**Rnf19b – E3 ubiquitin-protein ligase RNF19B, Mus musculus**

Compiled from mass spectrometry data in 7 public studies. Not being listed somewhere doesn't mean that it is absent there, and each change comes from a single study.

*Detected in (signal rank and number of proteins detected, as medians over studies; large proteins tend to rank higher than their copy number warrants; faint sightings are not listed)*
- Th2 cells | no. 5000 of 7200 (1 study)

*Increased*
- Compound 27 Elovl1 inhibitor (7 days) vs vehicle [membrane fraction of bone marrow cells from INR leukemic mice co-cultured with bone marrow endothelial cells]: 1.7-fold (n=3)
- CD3/CD28 activation for 24 h vs non-stimulated, empty vector [primary CD4+ T cells from mice transduced with an empty vector]: quantified only in Control 24 h (n=4)
- CD3/CD28 activation for 48 h vs non-stimulated, empty vector [primary CD4+ T cells from mice transduced with an empty vector]: quantified only in Control 48 h (n=4)
- CD3/CD28 stimulation for 48 h vs not stimulated, Foxk1 knockout [CD8+ T cells from wild-type mice]: quantified only in KO 48 h (n=4)
- 6-AN/Cys@ZIF-8 (24 h) vs untreated [mouse Hepa1-6 hepatoma cells]: 2.1-fold (n=4)
- IL-4 vs untreated [cultured primary mouse mast cells]: 2.7-fold (n=4)
- IgE and IL-4 vs untreated [cultured primary mouse mast cells]: 2.4-fold (n=4)
- IL-4 and IL-33 vs untreated [cultured primary mouse mast cells]: 2.5-fold (n=4)
- IgE, IL-4 and IL-33 vs untreated [cultured primary mouse mast cells]: 1.9-fold (n=4)
- pathogenic Th2 (TSLP + anti-GITR) vs classical Th2 polarisation, in HDAC1 knockout cells [in vitro polarised CD4+ T cells from spleen and lymph nodes of mice]: 1.6-fold (n=4)

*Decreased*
- rapamycin vs no rapamycin, both with anti-IgM + anti-CD40 + IL-4 [primary B cells from mouse lymph nodes, activated in culture]: quantified only in IgM+CD40+IL-4 (n=3)
- IgE and IL-33 vs untreated [cultured primary mouse mast cells]: quantified only in untreated (n=4)